== A0A3Q2UHT5 S-AdoMet_synt_C domain-containing protein, Gallus gallus ==

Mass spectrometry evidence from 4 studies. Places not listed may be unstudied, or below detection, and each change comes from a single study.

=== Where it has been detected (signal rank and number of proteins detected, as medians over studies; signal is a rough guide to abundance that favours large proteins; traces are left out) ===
* chondrogenic micromass culture — no. 990 of 5900 (1 study)
* midbrain — no. 1000 of 5800 (1 study)
* bursa of Fabricius (Gallus gallus with Reticuloendotheliosis virus) — no. 3600 of 5600 (1 study)

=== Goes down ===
* day 15 vs day 1 of chondrogenic culture, in chondrogenic micromass cultures from chicken embryonic limb bud chondroprogenitor cells: 4x (n=3)
* day 6 vs day 1 of chondrogenic culture, in chondrogenic micromass cultures from chicken embryonic limb bud chondroprogenitor cells: 1.9x (n=3)

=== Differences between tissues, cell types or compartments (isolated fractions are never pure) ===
* migrasomes (collagen) vs cell body, in Gallus gallus embryo cells: 2.1x lower (n=3)
* migrasomes (trypsin) vs cell body, in Gallus gallus embryo cells: 2x lower (n=2)